# PF3D7_0314000 (HSP20-like chaperone, putative), Plasmodium falciparum

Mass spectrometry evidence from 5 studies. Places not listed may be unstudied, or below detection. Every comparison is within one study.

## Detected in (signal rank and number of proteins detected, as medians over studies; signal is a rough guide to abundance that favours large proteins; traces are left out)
cultured cells; #1100 of 3800 (2 studies, 870 to 1300)
gametocytes; #1500 of 4300 (1 study)
asexual blood stage (Plasmodium falciparum with Homo sapiens); #1900 of 5900 (1 study)
stage V gametocytes; #1300 of 2300 (1 study)

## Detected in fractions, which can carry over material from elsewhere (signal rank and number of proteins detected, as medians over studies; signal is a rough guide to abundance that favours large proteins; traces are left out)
gametocytes, 45-60% sucrose fraction; #310 of 1700 (1 study)
gametocytes, 35-45% sucrose fraction; #330 of 1700 (1 study)